Title: Exportin 1 (XPO1), Gallus gallus

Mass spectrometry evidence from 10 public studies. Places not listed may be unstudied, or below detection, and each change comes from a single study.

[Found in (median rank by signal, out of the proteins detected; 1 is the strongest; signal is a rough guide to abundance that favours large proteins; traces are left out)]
• DT40 cells | rank 220 of 5100 (2 studies, 81 to 360)
• chondrogenic micromass culture | rank 550 of 5900 (1 study)
• bursa of Fabricius (Gallus gallus with Reticuloendotheliosis virus) | rank 770 of 5600 (1 study)
• midbrain | rank 830 of 5800 (1 study)
• brain | rank 1100 of 6300 (1 study)
• embryonic fibroblasts | rank 960 of 2300 (1 study)
• breast muscle | rank 740 of 1300 (1 study)
• liver | rank 2000 of 5300 (1 study)

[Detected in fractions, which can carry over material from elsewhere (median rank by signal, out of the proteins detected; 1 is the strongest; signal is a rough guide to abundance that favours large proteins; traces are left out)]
• DT40 cells, chromatin | rank 330 of 4200 (1 study)

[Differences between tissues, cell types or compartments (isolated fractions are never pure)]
• migrasomes (collagen) vs cell body [Gallus gallus embryo cells]: 1.4-fold lower (n=3)